**Electron transfer flavoprotein subunit alpha (LOC100191322) in Zea mays [B4F8E3]**

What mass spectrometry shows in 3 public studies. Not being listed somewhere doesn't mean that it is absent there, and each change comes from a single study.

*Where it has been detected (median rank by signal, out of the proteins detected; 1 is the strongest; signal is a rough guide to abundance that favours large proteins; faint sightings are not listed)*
- root  no. 1400 of 5200 (1 study)
- leaf  no. 940 of 1700 (1 study)

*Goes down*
- PEG osmotic stress vs control in sensitive line — leaves of popcorn maize seedlings of the osmotic-sensitive inbred line 1877-3 — 1.5x (n=3)